Sus scrofa SMARCC1 – SWI/SNF related, matrix associated, actin dependent regulator of chromatin subfamily c member 1 [F1SLI6]

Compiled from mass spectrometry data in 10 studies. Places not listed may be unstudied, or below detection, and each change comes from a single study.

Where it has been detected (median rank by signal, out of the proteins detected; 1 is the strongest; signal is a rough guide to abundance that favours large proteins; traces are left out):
- pancreatic ductal organoids	rank 1300 of 8300 (1 study)
- IPEC-J2 cells	rank 760 of 2000 (1 study)
- IPEC-J2 cells (Sus scrofa with Salmonella enterica)	rank 830 of 2100 (1 study)
- peripheral blood mononuclear cells	rank 1000 of 2800 (1 study)
- anterior pituitary cells	rank 1700 of 6400 (1 study)
- lung	rank 2800 of 6100 (1 study)
- cecum	rank 2300 of 3500 (1 study)
- endometrium	rank 3100 of 5100 (1 study)
- liver	rank 3300 of 5600 (1 study)
- pancreas	rank 3600 of 6500 (2 studies, 2700 to 4400)